Uncharacterized protein (CHLRE_06g261450v5) in Chlamydomonas reinhardtii

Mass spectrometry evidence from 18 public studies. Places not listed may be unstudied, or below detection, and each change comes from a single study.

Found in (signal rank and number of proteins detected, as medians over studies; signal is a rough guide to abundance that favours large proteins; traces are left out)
cultured cells [#320 of 2700 (16 studies, middle half 200 to 660)]

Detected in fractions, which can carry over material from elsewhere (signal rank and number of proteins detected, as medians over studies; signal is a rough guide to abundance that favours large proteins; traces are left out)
cultured cells, nucleus [#26 of 460 (1 study)]
cultured cells, thylakoids [#490 of 2200 (1 study)]